**SCO6828, Secreted protein, Streptomyces coelicolor**

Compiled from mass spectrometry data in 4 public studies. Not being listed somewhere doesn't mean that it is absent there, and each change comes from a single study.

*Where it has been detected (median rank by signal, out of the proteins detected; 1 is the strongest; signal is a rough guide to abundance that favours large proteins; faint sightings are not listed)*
cultured cells	rank 920 of 1900 (4 studies, 220 to 1100)

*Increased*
strain 9H1A vs wild type, in Streptomyces coelicolor colonies grown on SFM agar: 1.5-fold (n=3)
atrA overexpression vs empty vector, both in scbA deletion strain, 27 h, in Streptomyces coelicolor A3(2) scbA deletion strains grown on solid 79NG medium: 3-fold (n=3)

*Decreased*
strain 8H1B vs wild type, in Streptomyces coelicolor colonies grown on SFM agar: 1.6-fold (n=3)
strain 9H1B vs wild type, in Streptomyces coelicolor colonies grown on SFM agar: 1.7-fold (n=3)